== SLAM family member 9 (Slamf9), Mus musculus ==

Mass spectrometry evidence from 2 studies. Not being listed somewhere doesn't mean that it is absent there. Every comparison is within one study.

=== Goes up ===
macrophages differentiated in culture from mouse Hoxb8 progenitors with M-CSF; LPS (100 ng/ml, 24 h) vs untrained: quantified only in LPS (n=4)
macrophages differentiated in culture from mouse Hoxb8 progenitors with M-CSF; poly(I:C) (10 µg/ml, 24 h) vs untrained: quantified only in poly(I:C) (n=4)

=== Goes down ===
20,000×g organelle pellet of bone marrow-derived macrophages from mice; Spg11 knockout vs wild type, both after LPS priming and intracellular LPS: 9.9x (n=4)